## MAT2B (Methionine adenosyltransferase 2 subunit beta) in Cavia porcellus

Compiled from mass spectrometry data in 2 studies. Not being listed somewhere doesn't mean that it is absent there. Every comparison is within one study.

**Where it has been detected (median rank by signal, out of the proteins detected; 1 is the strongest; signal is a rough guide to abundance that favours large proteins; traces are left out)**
  choroid  rank 700 of 6700 (1 study)
  retina  rank 820 of 6600 (1 study)
  sclera  rank 1300 of 6100 (1 study)
  cochlea  rank 730 of 1300 (1 study)